== LOC100284045 (Thioredoxin reductase) in Zea mays [B4FMX6] ==

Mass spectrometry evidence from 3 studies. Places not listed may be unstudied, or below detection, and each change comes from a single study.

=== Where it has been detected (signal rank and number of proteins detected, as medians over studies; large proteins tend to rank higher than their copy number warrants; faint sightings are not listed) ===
  leaf [rank 110 of 1500 (1 study)]
  root [rank 1200 of 2200 (1 study)]

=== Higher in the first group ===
  low nitrogen (10% N) vs high nitrogen (100% N) — leaves of popcorn inbred line P2 (high nitrogen use efficiency) at V6 stage — 2.1x (n=3)
  low nitrogen (10% N) vs high nitrogen (100% N) — leaves of popcorn inbred line L80 (low nitrogen use efficiency) at V6 stage — 1.6x (n=3)
  PEG osmotic stress vs control in tolerant line — leaves of popcorn maize seedlings of the osmotic-tolerant inbred line 1824-2 — 3.9x (n=3)

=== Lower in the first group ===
  PEG osmotic stress vs control in sensitive line — leaves of popcorn maize seedlings of the osmotic-sensitive inbred line 1877-3 — 2.3x (n=3)